## Putative esterase (PA14_43300) in Pseudomonas aeruginosa

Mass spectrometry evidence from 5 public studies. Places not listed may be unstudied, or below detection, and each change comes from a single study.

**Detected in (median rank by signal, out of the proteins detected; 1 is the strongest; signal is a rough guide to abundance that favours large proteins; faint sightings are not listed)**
• pellicle biofilm; no. 1200 of 1800 (1 study)
• cultured cells; no. 1600 of 2700 (4 studies, 1400 to 1900)

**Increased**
• Pseudomonas aeruginosa PA14 cells grown in metal-replete chemically defined medium; 10 µM calprotectin vs untreated: 1.9x (n=5)